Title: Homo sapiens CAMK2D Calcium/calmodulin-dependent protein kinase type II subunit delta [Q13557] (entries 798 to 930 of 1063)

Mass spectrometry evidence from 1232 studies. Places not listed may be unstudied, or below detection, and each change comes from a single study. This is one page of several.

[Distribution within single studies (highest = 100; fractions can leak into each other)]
- SK-MEL-1 cells 100, A375 cells 68, SK-MEL-3 cells 65, RPMI-7951 cells 51, down to G-361 cells 30
- TT cells 100, COR-L24 cells 27, SU.86.86 cells 21, KYSE-270 cells 13
- foreskin fibroblasts 100, 2102Ep cells 3
- Caco-2 cells membranes 100, SK-BR-3 cells membranes 21
- MKN cells 100, NUGC cells 51, HFE cells 19
- HUVEC 100, iPSC-derived endothelial cells 96, induced pluripotent stem cells 14
- fractions of trophectoderm stem cells: nanovesicles 100, whole 50, extracellular vesicles 41
- SK-N-AS cells 100, CAL-33 cells 56, HEK293T cells 26, Jurkat cells 10
- stromal vascular fraction 100, white adipose tissue 63, adipocytes 50
- RPE1 cells 100, HCT116 cells 58, U2OS cells 45, HEK293T cells 28
- Hep3B cells 100, Huh7 cells 96, HuH-1 cells 91, HuH-6 cells 91, down to PH5CH hepatocytes 23
- SK-MEL-147 cells 100, NCI-H1975 cells 70, SK-MEL-2 cells 61, LPS141 cells 60, down to A431 cells 13
- cancer-associated fibroblasts culture medium 100, colorectal cancer cell lines culture medium 65, lung cancer cell lines culture medium 55, pancreatic cancer cell lines culture medium 52
- HPAC cells 100, AsPC-1 cells 63, Panc 10.05 cells 23, PANC-1 cells 17, down to MIA PaCa-2 cells 5
- Hep3B cells 100, Huh7 cells 96, HuH-1 cells 92, Huh-6 cells 91, down to PH5CH cells 22
- GIN31 cells 100, astrocytes 76, GIN28 cells 41, GIN8 cells 34
- GIN31 cells membranes 100, astrocytes membranes 85, GIN28 cells membranes 55, GIN8 cells membranes 30
- pancreatic stellate cells 100, PANC-1 and stellate cell co-culture 74, PANC-1 cells 47
- pancreatic stellate cells 100, PANC-1 and stellate cell co-culture 26, PANC-1 cells 24
- IGROV1 cells 100, KURAMOCHI cells 33, CaOV3 cells 22, SK-OV-3 cells 21, down to A2780 cells 9
- NOMO-1 cells 100, MOLM-16 cells 58, K562 cells 43
- BT-549 cells 100, MDA-MB-231 cells 30, MCF10A cells 23
- fractions of HEK293T cells: whole 100, microsomes 83, REEP5-positive ER membrane vesicles 45
- fractions of MDA-MB-231 cells: small extracellular vesicles 100, blebbisomes 52, motile vesicles 45, large extracellular vesicles 42

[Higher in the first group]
- long-term zinc treatment vs untreated — human 22Rv1 prostate cancer cells — 2.5× (n=3)
- doxycycline-induced EWSR1-FLI1 knockdown vs untreated — human A673 Ewing sarcoma cells with doxycycline-inducible EWSR1-FLI1 shRNA — 1.9× (n=3)
- 100 µM paraquat (24 h) vs untreated — primary human brain microvascular endothelial cells expanded in culture — 1.5× (n=3)
- BT-549 triple-negative breast cancer cells vs non-tumorigenic MCF-10A cells — human BT-549 breast cancer cells vs human MCF-10A breast epithelial cells — 4.3× (n=9)
- day 25 vs day 0 of differentiation — human cerebral organoids derived from stem cells — 1.7× (n=4)
- day 43 vs day 0 of differentiation — human cerebral organoids derived from stem cells — 1.7× (n=4)
- day 70 vs day 0 of differentiation — human cerebral organoids derived from stem cells — 2.6× (n=4)
- day 120 vs day 0 of differentiation — human cerebral organoids derived from stem cells — 3.2× (n=4)
- doxycycline-induced EWSR1-FLI1 knockdown vs untreated — human CHLA-10 Ewing sarcoma cells with doxycycline-inducible EWSR1-FLI1 shRNA — 1.5× (n=3)
- cortical organoids (IDMA medium) vs undifferentiated iPSCs — 10-week cortical organoids differentiated from human induced pluripotent stem cells vs human induced pluripotent stem cells (UCLiOO017-A-1 line) — 25× (n=3)
- cortical organoids (BrainPhys medium) vs undifferentiated iPSCs — 10-week cortical organoids differentiated from human induced pluripotent stem cells vs human induced pluripotent stem cells (UCLiOO017-A-1 line) — 20× (n=3)
- LIN28B siRNA vs non-targeting control siRNA — human Daoy medulloblastoma cells — 1.6× (n=3)
- embryoid bodies vs iPSCs — embryoid bodies differentiated from human hi12 iPSCs vs human hi12 induced pluripotent stem cells — 2.5× (n=3)
- embryoid body differentiation vs undifferentiated stem cells — embryoid bodies differentiated from human H9 embryonic stem cells vs human H9 embryonic stem cells — 2.2× (n=3)
- embryoid body differentiation vs undifferentiated stem cells — embryoid bodies differentiated from human HS980 embryonic stem cells vs human HS980 embryonic stem cells — 1.8× (n=3)
- doxycycline-induced EWSR1-FLI1 knockdown vs untreated — human EW-1 Ewing sarcoma cells with doxycycline-inducible EWSR1-FLI1 shRNA — 2.1× (n=3)
- doxycycline-induced EWSR1-FLI1 knockdown vs untreated — human EW-7 Ewing sarcoma cells with doxycycline-inducible EWSR1-FLI1 shRNA — 2.2× (n=3)
- neoplastic parenchyma vs histologically healthy acinar parenchyma — microdissected parenchymal regions of pancreas from pancreatic ductal adenocarcinoma patients — 2.9× (n=9)
- YRDC knockdown vs control knockdown, both in high threonine medium — human GSC456 glioblastoma stem cells — 1.7× (n=4)
- MRPS27 knockout vs wild type — human HEK293 cells — 1.6× (n=4)
- chronic heat stress 39 °C for 4 days vs 37 °C, Hsp90α knockout — human HEK293T cells — 1.7× (n=3)
- chronic heat stress 39 °C for 4 days vs 37 °C, Hsp90β knockout — human HEK293T cells — 1.6× (n=3)
- miR-940 overexpression vs control pre-miR transfection — human HT-1080 fibrosarcoma cells — 1.6× (n=4)
- 25 µM mitragynine (24 h) vs DMSO vehicle — human HT-29 colorectal adenocarcinoma cells — 2.5× (n=5)
- 50 µM mitragynine (24 h) vs DMSO vehicle — human HT-29 colorectal adenocarcinoma cells — 1.7× (n=5)
- ionizing radiation-induced senescence vs proliferating cells — human hTERT RPE-1 retinal pigment epithelial cells — 2.1× (n=4)
- Inflachromene (5 days) vs untreated — proliferative early-passage human IMR90 lung fibroblasts — 1.7× (n=3)
- induced hepatocytes vs iPSCs, both control — induced hepatocytes differentiated from human iPSCs in culture vs human induced pluripotent stem cells — 12× (n=5)
- Ngn2-induced neurons (18 days) vs hiPSCs — human hiPSC-derived Ngn2-induced neurons vs human hiPSCs — 4.9× (n=2)
- day 2 vs day 0 of neuronal differentiation — H9 human embryonic stem cells differentiating into induced neurons by NGN2 induction — 1.4× (n=2)
- day 4 vs day 0 of neuronal differentiation — H9 human embryonic stem cells differentiating into induced neurons by NGN2 induction — 2.6× (n=2)
- day 6 vs day 0 of neuronal differentiation — H9 human embryonic stem cells differentiating into induced neurons by NGN2 induction — 3× (n=2)
- day 8 vs day 0 of neuronal differentiation — H9 human embryonic stem cells differentiating into induced neurons by NGN2 induction — 3.2× (n=2); this study has 2 more such comparisons
- 9 days of differentiation vs undifferentiated iPSCs — human iPSC-derived NGN2-induced glial-free excitatory neurons (igNeurons) differentiated from iPSCs — 2.2× (n=3)
- day 15 vs day 9 of differentiation — human iPSC-derived NGN2-induced glial-free excitatory neurons (igNeurons) differentiated from iPSCs — 2.9× (n=3)
- day 21 vs day 15 of differentiation — human iPSC-derived NGN2-induced glial-free excitatory neurons (igNeurons) differentiated from iPSCs — 1.7× (n=3)
- day 40 neurons vs undifferentiated iPSCs — human iPSC-derived NGN2-induced glial-free excitatory neurons (igNeurons) differentiated from iPSCs — 21× (n=3)
- day 7 of neuronal induction vs undifferentiated iPSCs — human iPSC-derived cells carrying doxycycline-inducible NGN2, cultured feeder-free — 2.1× (n=3)
- day 14 of neuronal induction vs undifferentiated iPSCs — human iPSC-derived cells carrying doxycycline-inducible NGN2, cultured feeder-free — 2.4× (n=3)
- iPSC 201B7 vs parental dermal fibroblasts — human induced pluripotent stem cells 201B7 vs human dermal fibroblasts HDF1388 in culture — 1.6× (n=3)
- day 60 vs day 5 of maturation, wild type — human iPSC-derived cardiomyocytes — 8.2× (n=3)
- day 60 vs day 5 of maturation, cTnC D65A mutant — human iPSC-derived cardiomyocytes — 9× (n=3)
- iPSC-derived endothelial cells (day 21) vs undifferentiated iPSCs — human iPSC-derived endothelial cells vs human induced pluripotent stem cells — 7.4× (n=3)
- day 17 of differentiation vs day 0 — human induced pluripotent stem cells differentiated into keratinocytes in culture — 5.3× (n=5)
- IFNγ plus LPS (48 h) vs untreated — macrophages differentiated from human induced pluripotent stem cells — 1.6× (n=3)
- day 3 of neuronal differentiation vs undifferentiated iPSCs — human KOLF2.1J iPSCs differentiated into neurons in culture — 3.6× (n=5)
- day 7 of neuronal differentiation vs undifferentiated iPSCs — human KOLF2.1J iPSCs differentiated into neurons in culture — 3.9× (n=5)
- day 10 of neuronal differentiation vs undifferentiated iPSCs — human KOLF2.1J iPSCs differentiated into neurons in culture — 2.2× (n=5)
- day 14 of neuronal differentiation vs undifferentiated iPSCs — human KOLF2.1J iPSCs differentiated into neurons in culture — 2× (n=5); this study has 2 more such comparisons
- day 4 of differentiation vs day 0 iPSCs — human Ff-I01 iPSCs differentiated into hepatocyte-like cells in 2D culture — 2.8× (n=2)
- day 7 of differentiation vs day 0 iPSCs — human Ff-I01 iPSCs differentiated into hepatocyte-like cells in 2D culture — 3.5× (n=3)
- day 9 of differentiation vs day 0 iPSCs — human Ff-I01 iPSCs differentiated into hepatocyte-like cells in 2D culture — 5.1× (n=3)
- day 11 of differentiation vs day 0 iPSCs — human Ff-I01 iPSCs differentiated into hepatocyte-like cells in 2D culture — 6.3× (n=3); this study has 3 more such comparisons
- apical-out suspension culture vs Matrigel culture, both in differentiation medium for 6 days — human jejunal enteroids derived from adult stem cells — 1.8× (n=4)
- chronic BRAF-inhibitor resistant vs parental, both DMSO-treated — human K029A melanoma cells — 2.9× (n=3)
- differentiation day 3 (72 h) vs proliferating myoblasts (day -1) — immortalized human KM155C25 skeletal muscle satellite cells — 1.4× (n=3)
- differentiation day 4 (96 h) vs proliferating myoblasts (day -1) — immortalized human KM155C25 skeletal muscle satellite cells — 1.7× (n=3)
- severe alcohol-related hepatitis vs healthy liver — RIPA-soluble protein fraction of human liver tissue — 1.5× (n=11)
- compound T (48 h) vs DMSO — human LNCaP cells — 1.5× (n=3)
- lung adenocarcinoma vs matched adjacent normal lung — surgically resected lung tissue from lung adenocarcinoma patients — 1.7× (n=22)
- M1 macrophages vs monocytes — monocyte-derived myeloid cells from healthy human blood donors vs monocytes from healthy human blood donors — 8.5× (n=3)
- M2 macrophages vs monocytes — monocyte-derived myeloid cells from healthy human blood donors vs monocytes from healthy human blood donors — 6.1× (n=3)
- doxycycline-induced expanded PABPN1 (Ala16) vs vehicle — soluble nuclear fraction of human MB135 myoblasts with inducible PABPN1 Ala16 — 1.6× (n=3)
- long-term estrogen-deprived (LTED) vs parental, both serum-starved and unstimulated — human MCF7 breast cancer cells — 2.6× (n=3)
- tamoxifen-resistant (TAMR) vs parental, both serum-starved and unstimulated — human MCF7 breast cancer cells — 2× (n=3)
- long-term estrogen-deprived (LTED) cells in their own estrogen-free medium vs parental cells in normal medium — human MCF7 breast cancer cells — 3× (n=3)
- tamoxifen-resistant (TAMR) cells with 4-hydroxytamoxifen vs parental cells in normal medium — human MCF7 breast cancer cells — 2.3× (n=3)
- long-term estrogen deprivation vs parental regular medium — human MCF7 breast cancer cells — 2.6× (n=3)
- palbociclib (7 days) vs DMSO, in serum-containing medium — human MDA-MB-231 breast cancer cells — 2× (n=2)
- palbociclib (7 days) vs DMSO, serum-free medium for the last 24 h — human MDA-MB-231 breast cancer cells — 1.7× (n=3)
- doxycycline-induced EWSR1-FLI1 knockdown vs untreated — human MHH-ES-1 Ewing sarcoma cells with doxycycline-inducible EWSR1-FLI1 shRNA — 2× (n=3)
- JPH203 plus MK-2206 vs JPH203 alone — human MIA PaCa-2 pancreatic cancer cells — 2× (n=3)
- PMA vs untreated — human MO3.13 oligodendroglial cell line — 1.5× (n=3)
- 100 nM crenolanib vs DMSO control — extracellular vesicles secreted by human MOLM-14 acute myeloid leukemia cells — 1.7× (n=3)
- 10 nM crenolanib plus 50 nM HPI-1 vs DMSO control — extracellular vesicles secreted by human MOLM-14 acute myeloid leukemia cells — 1.5× (n=3)
- differentiation time point 10 vs time point 1 — human iPSC-derived patterned motor neurons — 3.1× (n=2)
- day 10 vs day 1 of differentiation, without IGF1 — primary human myotubes differentiated in culture from skeletal muscle myoblasts in serum-free medium — 2.2× (n=4)
- day 10 vs day 1 of differentiation, with IGF1 — primary human myotubes differentiated in culture from skeletal muscle myoblasts in serum-free medium — 2.8× (n=4)
- DNMT3L knockout vs wild type — chromatin-enriched fraction of human H9 naive pluripotent stem cells — 2× (n=3)
- ONECUT2 induction with doxycycline vs uninduced — human NCI-H510 small cell lung cancer cells with doxycycline-inducible ONECUT2 — 4.4× (n=4)
- neural progenitor cells vs pluripotent stem cells — neural progenitor cells differentiated from human induced pluripotent stem cells vs human induced pluripotent stem cells — 17× (n=6)
- pancreatoblastoma vs normal — formalin-fixed paraffin-embedded pancreas tissue from people — 2.2× (n=9)
- pancreatic ductal adenocarcinoma vs normal — formalin-fixed paraffin-embedded pancreas tissue from people — 1.6× (n=9)
- PC3 prostate cancer cells vs benign RWPE-1 cells, both in MEM — human PC3 prostate cancer cells vs human RWPE-1 benign prostate epithelial cells — 1.6× (n=3)
- compound T (48 h) vs DMSO — human PC3 cells — 1.5× (n=3)
- ZNF217 knockout vs wild type — human RC-K8 lymphoma cell clones — 1.4× (n=4)
- doxycycline-induced EWSR1-FLI1 knockdown vs untreated — human RD-ES Ewing sarcoma cells with doxycycline-inducible EWSR1-FLI1 shRNA — 2.2× (n=3)
- day 18 vs day 0 of neuronal induction, 2D culture — human ReNcell neural stem cells differentiated into neurons — 1.5× (n=2)
- HFrEF without right ventricular dysfunction vs non-failing donor hearts — right ventricular myocardium of human hearts — 2.1× (n=10)
- HFrEF with right ventricular dysfunction vs non-failing donor hearts — right ventricular myocardium of human hearts — 1.8× (n=10)
- miR-195-5p mimic vs negative control mimic — human RKO colorectal cancer cells — 1.6× (n=3)
- palbociclib 6 days vs 2 days — human RPE1 cells arrested in G1 with palbociclib — 1.4× (n=3)
- palbociclib alone (enlarged) vs palbociclib plus Torin1 for 6 days — human RPE1 cells arrested in G1 with palbociclib — 1.4× (n=3)
- enlarged cells vs contact-inhibited cells, both in palbociclib for 6 days — human RPE1 cells arrested in G1 with palbociclib — 1.3× (n=3)
- retinoic acid (7 days) vs vehicle — human SH-SY5Y neuroblastoma cells — 2× (n=3)
- abrocitinib 4 weeks vs before treatment, lesional skin — skin tape strips from adults with moderate-to-severe atopic dermatitis, abrocitinib arm — 2× (n=11)
- SW620 vs SW480 cells — human SW620 colorectal adenocarcinoma cells vs human SW480 colorectal adenocarcinoma cells — 1.5× (n=3)
- PMA-differentiated M0 macrophages vs undifferentiated THP-1 monocytes — PMA-differentiated human THP-1 macrophages vs human THP-1 cells — 2.7× (n=3)
- DON vs untreated — human U937 promonocytic cells — 1.3× (n=3)
- DON plus prostratin vs untreated — human U937 promonocytic cells — 1.4× (n=3)

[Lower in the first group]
- ulcerative colitis affected area vs control — ascending colon biopsies from pediatric patients — 1.5× (n=30)
- EBV infection (2 days) vs uninfected — primary B cells isolated from human peripheral blood and cultured — 1.6× (n=3)
- EBV infection (4 days) vs uninfected — primary B cells isolated from human peripheral blood and cultured — 2.5× (n=3)
- EBV infection (7 days) vs uninfected — primary B cells isolated from human peripheral blood and cultured — 2.1× (n=3)
- EBV infection (14 days) vs uninfected — primary B cells isolated from human peripheral blood and cultured — 1.5× (n=3)
- EBV infection (28 days) vs uninfected — primary B cells isolated from human peripheral blood and cultured — 1.7× (n=3)
- 24 h after induction vs uninduced, both DMSO vehicle — chromatin fraction of human BLaER1 cells — 2.1× (n=3)
- 96 h after BCR stimulation vs before stimulation — primary chronic lymphocytic leukemia B cells from peripheral blood of patients, cultured ex vivo — 2× (n=6)
- colon tumour vs non-tumour mucosa — extracellular vesicles isolated from the interstitium of human colon tissue — 1.9× (n=10)